## DNA polymerase eta (RAD30) in Saccharomyces cerevisiae [Q04049]

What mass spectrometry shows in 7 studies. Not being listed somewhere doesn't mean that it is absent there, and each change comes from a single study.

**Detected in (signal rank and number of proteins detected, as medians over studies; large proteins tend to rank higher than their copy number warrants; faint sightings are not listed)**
cultured cells  #2200 of 3700 (6 studies, 1600 to 2700)

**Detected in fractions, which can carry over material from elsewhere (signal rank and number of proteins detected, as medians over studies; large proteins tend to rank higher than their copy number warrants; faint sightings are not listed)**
cultured cells, 6,000 g pellet  #570 of 4000 (1 study)
cultured cells, 78,000 g pellet  #660 of 2800 (1 study)
cultured cells, 12,000 g pellet  #830 of 3600 (1 study)
cultured cells, 24,000 g pellet  #880 of 3400 (1 study)
cultured cells, chromatin  #1100 of 4600 (1 study)
cultured cells, 1,000 g pellet  #1100 of 3900 (1 study)